# Proteins of upper-arm skeletal muscle from one-week-old wild-type pigs (1 to 132 of 1593)

Upper-arm skeletal muscle was taken from wild-type domestic piglets about one week old. The animals were the healthy controls in a study of a genetically engineered pig model of Duchenne muscular dystrophy. Frozen muscle was pulverised and lysed whole, then digested and analysed by label-free mass spectrometry.

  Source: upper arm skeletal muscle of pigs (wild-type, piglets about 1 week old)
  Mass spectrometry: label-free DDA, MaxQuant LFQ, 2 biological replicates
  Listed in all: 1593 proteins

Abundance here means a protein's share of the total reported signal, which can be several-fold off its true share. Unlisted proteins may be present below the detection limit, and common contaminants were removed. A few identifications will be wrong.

{"Rank": 1, "Gene or accession": "MYH1", "Name": "Myosin-1", "Amount (%)": 22}
{"Rank": 2, "Gene or accession": "ACTA1", "Name": "Actin, alpha skeletal muscle", "Amount (%)": 7.7}
{"Rank": 3, "Gene or accession": "XP_020931560.1", "Name": "titin", "Amount (%)": 7}
{"Rank": 4, "Gene or accession": "CKM", "Name": "Creatine kinase M-type", "Amount (%)": 3.2}
{"Rank": 5, "Gene or accession": "NP_001006592.1", "Name": "myosin regulatory light chain 2, skeletal muscle isoform", "Amount (%)": 2.8}
{"Rank": 6, "Gene or accession": "NP_999539.2", "Name": "myosin light chain 1/3, skeletal muscle isoform", "Amount (%)": 2.7}
{"Rank": 7, "Gene or accession": "MYH2", "Name": "Myosin-2", "Amount (%)": 2.5}
{"Rank": 8, "Gene or accession": "GAPDH", "Name": "Glyceraldehyde-3-phosphate dehydrogenase", "Amount (%)": 2}
{"Rank": 9, "Gene or accession": "TPM1", "Name": "Tropomyosin alpha-1 chain", "Amount (%)": 2}
{"Rank": 10, "Gene or accession": "MYH7", "Name": "Myosin-7", "Amount (%)": 1.8}
{"Rank": 11, "Gene or accession": "XP_020921928.1", "Name": "myosin-8 isoform X1", "Amount (%)": 1.6}
{"Rank": 12, "Gene or accession": "ALB", "Name": "Albumin", "Amount (%)": 1.6}
{"Rank": 13, "Gene or accession": "XP_020943663.1", "Name": "fructose-bisphosphate aldolase A isoform X4", "Amount (%)": 1.3}
{"Rank": 14, "Gene or accession": "MYH4", "Name": "Myosin-4", "Amount (%)": 1.3}
{"Rank": 15, "Gene or accession": "XP_020931125.1", "Name": "nebulin", "Amount (%)": 1.2}
{"Rank": 16, "Gene or accession": "XP_020941340.1", "Name": "sarcoplasmic/endoplasmic reticulum calcium ATPase 1 isoform X1", "Amount (%)": 1.2}
{"Rank": 17, "Gene or accession": "XP_020954782.1", "Name": "pyruvate kinase PKM isoform X7", "Amount (%)": 1.2}
{"Rank": 18, "Gene or accession": "XP_020936634.1", "Name": "tropomyosin beta chain isoform X1", "Amount (%)": 1.1}
{"Rank": 19, "Gene or accession": "XP_020942626.1", "Name": "hemoglobin subunit alpha-like", "Amount (%)": 1}
{"Rank": 20, "Gene or accession": "NP_001230595.1", "Name": "alpha-actinin-2", "Amount (%)": 1}
{"Rank": 21, "Gene or accession": "HBB", "Name": "Hemoglobin subunit beta", "Amount (%)": 0.94}
{"Rank": 22, "Gene or accession": "XP_001929445.4", "Name": "ATP synthase subunit beta, mitochondrial", "Amount (%)": 0.78}
{"Rank": 23, "Gene or accession": "XP_003122636.2", "Name": "glycogen phosphorylase, muscle form", "Amount (%)": 0.76}
{"Rank": 24, "Gene or accession": "XP_003134748.1", "Name": "filamin-C isoform X6", "Amount (%)": 0.75}
{"Rank": 25, "Gene or accession": "XP_020937474.1", "Name": "troponin T, fast skeletal muscle isoform X30", "Amount (%)": 0.74}
{"Rank": 26, "Gene or accession": "ENO3", "Name": "Beta-enolase", "Amount (%)": 0.7}
{"Rank": 27, "Gene or accession": "XP_020948343.1", "Name": "myosin-binding protein C, slow-type isoform X8", "Amount (%)": 0.64}
{"Rank": 28, "Gene or accession": "NP_001001862.1", "Name": "troponin C, skeletal muscle", "Amount (%)": 0.64}
{"Rank": 29, "Gene or accession": "LDHA", "Name": "L-lactate dehydrogenase A chain", "Amount (%)": 0.63}
{"Rank": 30, "Gene or accession": "XP_003122540.1", "Name": "alpha-actinin-3 isoform X2", "Amount (%)": 0.61}
{"Rank": 31, "Gene or accession": "XP_020931561.1", "Name": "myomesin-2", "Amount (%)": 0.51}
{"Rank": 32, "Gene or accession": "NP_001231082.1", "Name": "malate dehydrogenase, mitochondrial", "Amount (%)": 0.5}
{"Rank": 33, "Gene or accession": "ATP5F1A", "Name": "ATP synthase F(1) complex subunit alpha, mitochondrial", "Amount (%)": 0.49}
{"Rank": 34, "Gene or accession": "NP_001231582.1", "Name": "serotransferrin precursor", "Amount (%)": 0.48}
{"Rank": 35, "Gene or accession": "AK1", "Name": "Adenylate kinase isoenzyme 1", "Amount (%)": 0.44}
{"Rank": 36, "Gene or accession": "DES", "Name": "Desmin", "Amount (%)": 0.43}
{"Rank": 37, "Gene or accession": "TPI1", "Name": "Triosephosphate isomerase", "Amount (%)": 0.42}
{"Rank": 38, "Gene or accession": "XP_020944232.1", "Name": "calsequestrin-1 isoform X1", "Amount (%)": 0.42}
{"Rank": 39, "Gene or accession": "NP_001027530.1", "Name": "troponin I, fast skeletal muscle", "Amount (%)": 0.35}
{"Rank": 40, "Gene or accession": "XP_020933437.1", "Name": "elongation factor 1-alpha 2", "Amount (%)": 0.34}
{"Rank": 41, "Gene or accession": "P62802", "Name": "Histone H4", "Amount (%)": 0.33}
{"Rank": 42, "Gene or accession": "XP_003133393.1", "Name": "ADP/ATP translocase 1", "Amount (%)": 0.29}
{"Rank": 43, "Gene or accession": "XP_020922813.1", "Name": "collagen alpha-1(I) chain isoform X2", "Amount (%)": 0.29}
{"Rank": 44, "Gene or accession": "XP_005657482.2", "Name": "LIM domain-binding protein 3", "Amount (%)": 0.29}
{"Rank": 45, "Gene or accession": "XP_020934104.1", "Name": "phosphoglycerate mutase 2 isoform X1", "Amount (%)": 0.29}
{"Rank": 46, "Gene or accession": "PGK1", "Name": "Phosphoglycerate kinase 1", "Amount (%)": 0.29}
{"Rank": 47, "Gene or accession": "NP_999540.1", "Name": "four and a half LIM domains protein 1", "Amount (%)": 0.27}
{"Rank": 48, "Gene or accession": "VIM", "Name": "Vimentin", "Amount (%)": 0.27}
{"Rank": 49, "Gene or accession": "XP_003127419.3", "Name": "myosin-binding protein C, fast-type", "Amount (%)": 0.24}
{"Rank": 50, "Gene or accession": "XP_005660429.1", "Name": "alpha-1-acid glycoprotein isoform X2", "Amount (%)": 0.23}
{"Rank": 51, "Gene or accession": "XP_020946047.1", "Name": "plectin isoform X24", "Amount (%)": 0.22}
{"Rank": 52, "Gene or accession": "NP_001230836.1", "Name": "heat shock cognate 71 kDa protein", "Amount (%)": 0.22}
{"Rank": 53, "Gene or accession": "XP_005654459.1", "Name": "elongation factor 1-alpha 1 isoform X1", "Amount (%)": 0.22}
{"Rank": 54, "Gene or accession": "XP_003122400.2", "Name": "tubulin beta-4B chain", "Amount (%)": 0.21}
{"Rank": 55, "Gene or accession": "ACTB", "Name": "Actin, cytoplasmic 1", "Amount (%)": 0.2}
{"Rank": 56, "Gene or accession": "XP_005665357.1", "Name": "myomesin-1 isoform X1", "Amount (%)": 0.2}
{"Rank": 57, "Gene or accession": "XP_020954092.1", "Name": "histone H2A type 1", "Amount (%)": 0.2}
{"Rank": 58, "Gene or accession": "XP_020931400.1", "Name": "collagen alpha-3(VI) chain", "Amount (%)": 0.2}
{"Rank": 59, "Gene or accession": "XP_020942363.1", "Name": "sarcalumenin isoform X3", "Amount (%)": 0.2}
{"Rank": 60, "Gene or accession": "XP_020949232.1", "Name": "phosphoglucomutase-1 isoform X2", "Amount (%)": 0.19}
{"Rank": 61, "Gene or accession": "XP_005670706.1", "Name": "myosin regulatory light chain 2, ventricular/cardiac muscle isoform isoform X1", "Amount (%)": 0.19}
{"Rank": 62, "Gene or accession": "XP_020955504.1", "Name": "histone H2B type 1-K", "Amount (%)": 0.19}
{"Rank": 63, "Gene or accession": "HSPB1", "Name": "Heat shock protein beta-1", "Amount (%)": 0.18}
{"Rank": 64, "Gene or accession": "ACO2", "Name": "Aconitate hydratase, mitochondrial", "Amount (%)": 0.18}
{"Rank": 65, "Gene or accession": "XP_003354050.1", "Name": "elongation factor 2 isoform X1", "Amount (%)": 0.18}
{"Rank": 66, "Gene or accession": "XP_005652426.1", "Name": "alpha-2-HS-glycoprotein", "Amount (%)": 0.18}
{"Rank": 67, "Gene or accession": "XP_013849669.2", "Name": "neuroblast differentiation-associated protein AHNAK", "Amount (%)": 0.18}
{"Rank": 68, "Gene or accession": "UBA52/UBC", "Name": "Ubiquitin-ribosomal protein eL40 fusion protein", "Amount (%)": 0.18}
{"Rank": 69, "Gene or accession": "XP_020937947.1", "Name": "creatine kinase S-type, mitochondrial isoform X1", "Amount (%)": 0.17}
{"Rank": 70, "Gene or accession": "XP_020934123.1", "Name": "", "Amount (%)": 0.16}
{"Rank": 71, "Gene or accession": "NP_001157479.1", "Name": "isocitrate dehydrogenase", "Amount (%)": 0.16}
{"Rank": 72, "Gene or accession": "GPI", "Name": "Glucose-6-phosphate isomerase", "Amount (%)": 0.15}
{"Rank": 73, "Gene or accession": "XP_020954894.1", "Name": "myosin-6 isoform X2", "Amount (%)": 0.15}
{"Rank": 74, "Gene or accession": "PFKM", "Name": "ATP-dependent 6-phosphofructokinase, muscle type", "Amount (%)": 0.15}
{"Rank": 75, "Gene or accession": "MYOZ1", "Name": "Myozenin-1", "Amount (%)": 0.15}
{"Rank": 76, "Gene or accession": "TPM3", "Name": "Tropomyosin alpha-3 chain", "Amount (%)": 0.15}
{"Rank": 77, "Gene or accession": "XP_013836784.2", "Name": "myosin-3", "Amount (%)": 0.15}
{"Rank": 78, "Gene or accession": "HADHA", "Name": "Trifunctional enzyme subunit alpha, mitochondrial", "Amount (%)": 0.15}
{"Rank": 79, "Gene or accession": "HSP90AA1", "Name": "Heat shock protein HSP 90-alpha", "Amount (%)": 0.14}
{"Rank": 80, "Gene or accession": "ANXA2", "Name": "Annexin A2", "Amount (%)": 0.14}
{"Rank": 81, "Gene or accession": "XP_020939030.1", "Name": "obscurin isoform X26", "Amount (%)": 0.14}
{"Rank": 82, "Gene or accession": "NP_001230248.1", "Name": "immunoglobulin lambda-like polypeptide 5 precursor", "Amount (%)": 0.12}
{"Rank": 83, "Gene or accession": "APOA1", "Name": "Apolipoprotein A-I", "Amount (%)": 0.11}
{"Rank": 84, "Gene or accession": "MDH1", "Name": "Malate dehydrogenase, cytoplasmic", "Amount (%)": 0.11}
{"Rank": 85, "Gene or accession": "GOT2", "Name": "Aspartate aminotransferase, mitochondrial", "Amount (%)": 0.11}
{"Rank": 86, "Gene or accession": "XP_001928370.3", "Name": "tubulin alpha-4A chain", "Amount (%)": 0.11}
{"Rank": 87, "Gene or accession": "NP_001001867.1", "Name": "galectin-1", "Amount (%)": 0.1}
{"Rank": 88, "Gene or accession": "VDAC1", "Name": "Non-selective voltage-gated ion channel VDAC1", "Amount (%)": 0.1}
{"Rank": 89, "Gene or accession": "XP_020950939.1", "Name": "alpha-enolase isoform X2", "Amount (%)": 0.099}
{"Rank": 90, "Gene or accession": "NP_001001534.1", "Name": "ryanodine receptor 1", "Amount (%)": 0.099}
{"Rank": 91, "Gene or accession": "XP_020946577.1", "Name": "glycerol-3-phosphate dehydrogenase", "Amount (%)": 0.095}
{"Rank": 92, "Gene or accession": "GOT1", "Name": "Aspartate aminotransferase, cytoplasmic", "Amount (%)": 0.095}
{"Rank": 93, "Gene or accession": "XP_001926664.3", "Name": "cytochrome b-c1 complex subunit 1, mitochondrial isoform X4", "Amount (%)": 0.089}
{"Rank": 94, "Gene or accession": "XP_003359596.1", "Name": "kelch-like protein 41", "Amount (%)": 0.089}
{"Rank": 95, "Gene or accession": "XP_003124542.3", "Name": "tripartite motif-containing protein 72", "Amount (%)": 0.087}
{"Rank": 96, "Gene or accession": "NP_001163988.1", "Name": "actin, alpha cardiac muscle 1", "Amount (%)": 0.084}
{"Rank": 97, "Gene or accession": "NP_001265702.1", "Name": "myosin light chain 3", "Amount (%)": 0.084}
{"Rank": 98, "Gene or accession": "XP_020951154.1", "Name": "basement membrane-specific heparan sulfate proteoglycan core protein isoform X16", "Amount (%)": 0.083}
{"Rank": 99, "Gene or accession": "XP_020923210.1", "Name": "14-3-3 protein epsilon isoform X1", "Amount (%)": 0.081}
{"Rank": 100, "Gene or accession": "NP_998993.1", "Name": "IgG heavy chain precursor", "Amount (%)": 0.08}
{"Rank": 101, "Gene or accession": "FABP3", "Name": "Fatty acid-binding protein, heart", "Amount (%)": 0.079}
{"Rank": 102, "Gene or accession": "XP_005672670.3", "Name": "annexin A6", "Amount (%)": 0.078}
{"Rank": 103, "Gene or accession": "XP_003127107.1", "Name": "heat shock protein beta-6", "Amount (%)": 0.075}
{"Rank": 104, "Gene or accession": "AFP", "Name": "Alpha-fetoprotein", "Amount (%)": 0.074}
{"Rank": 105, "Gene or accession": "XP_005659575.1", "Name": "tropomyosin alpha-1 chain isoform X7", "Amount (%)": 0.074}
{"Rank": 106, "Gene or accession": "XP_020944105.1", "Name": "prelamin-A/C isoform X1", "Amount (%)": 0.074}
{"Rank": 107, "Gene or accession": "XP_005657046.1", "Name": "fructose-bisphosphate aldolase C isoform X1", "Amount (%)": 0.073}
{"Rank": 108, "Gene or accession": "LDHB", "Name": "L-lactate dehydrogenase B chain", "Amount (%)": 0.072}
{"Rank": 109, "Gene or accession": "XP_013849361.2", "Name": "spectrin alpha chain, non-erythrocytic 1", "Amount (%)": 0.071}
{"Rank": 110, "Gene or accession": "CRYAB", "Name": "Alpha-crystallin B chain", "Amount (%)": 0.071}
{"Rank": 111, "Gene or accession": "XP_020930365.1", "Name": "long-chain-fatty-acid--CoA ligase 1 isoform X1", "Amount (%)": 0.07}
{"Rank": 112, "Gene or accession": "NP_001241645.1", "Name": "60 kDa heat shock protein, mitochondrial", "Amount (%)": 0.07}
{"Rank": 113, "Gene or accession": "CS", "Name": "Citrate synthase, mitochondrial", "Amount (%)": 0.069}
{"Rank": 114, "Gene or accession": "NP_001335901.1", "Name": "trifunctional enzyme subunit beta, mitochondrial", "Amount (%)": 0.069}
{"Rank": 115, "Gene or accession": "XP_003124603.3", "Name": "cytochrome b-c1 complex subunit 2, mitochondrial", "Amount (%)": 0.068}
{"Rank": 116, "Gene or accession": "XP_020948514.1", "Name": "myosin light chain 6B", "Amount (%)": 0.068}
{"Rank": 117, "Gene or accession": "MB", "Name": "Myoglobin", "Amount (%)": 0.068}
{"Rank": 118, "Gene or accession": "ATP2A3", "Name": "Sarcoplasmic/endoplasmic reticulum calcium ATPase 3", "Amount (%)": 0.066}
{"Rank": 119, "Gene or accession": "XP_003355931.2", "Name": "alpha-actinin-4 isoform X3", "Amount (%)": 0.065}
{"Rank": 120, "Gene or accession": "XP_005661718.1", "Name": "myotilin isoform X2", "Amount (%)": 0.065}
{"Rank": 121, "Gene or accession": "PPIA", "Name": "Peptidyl-prolyl cis-trans isomerase A", "Amount (%)": 0.065}
{"Rank": 122, "Gene or accession": "XP_020938158.1", "Name": "collagen alpha-2(VI) chain", "Amount (%)": 0.065}
{"Rank": 123, "Gene or accession": "NP_001165839.1", "Name": "cysteine and glycine-rich protein 3", "Amount (%)": 0.064}
{"Rank": 124, "Gene or accession": "XP_020926755.1", "Name": "collagen alpha-1(VI) chain", "Amount (%)": 0.064}
{"Rank": 125, "Gene or accession": "NP_001231061.1", "Name": "serpin H1 precursor", "Amount (%)": 0.064}
{"Rank": 126, "Gene or accession": "XP_020957414.1", "Name": "PDZ and LIM domain protein 5 isoform X8", "Amount (%)": 0.063}
{"Rank": 127, "Gene or accession": "VDAC2", "Name": "Non-selective voltage-gated ion channel VDAC2", "Amount (%)": 0.062}
{"Rank": 128, "Gene or accession": "TUBB", "Name": "Tubulin beta chain", "Amount (%)": 0.062}
{"Rank": 129, "Gene or accession": "XP_020954088.1", "Name": "histone H1.1", "Amount (%)": 0.061}
{"Rank": 130, "Gene or accession": "NP_001231332.1", "Name": "electron transfer flavoprotein subunit alpha, mitochondrial", "Amount (%)": 0.061}
{"Rank": 131, "Gene or accession": "XP_020947197.1", "Name": "myosin-9", "Amount (%)": 0.061}
{"Rank": 132, "Gene or accession": "XP_003132938.1", "Name": "phosphatidylethanolamine-binding protein 1 isoform X1", "Amount (%)": 0.06}

Sarcomere components dominate the list: myosin heavy and light chains, skeletal actin, titin, nebulin and tropomyosins, along with creatine kinase M and glycolytic enzymes such as GAPDH, aldolase A and pyruvate kinase. Both neonatal myosin-8 and adult fast and slow myosin heavy chains appear, as expected in young muscle that is still maturing. Albumin, haemoglobin and serotransferrin come from blood and interstitial fluid held in the tissue.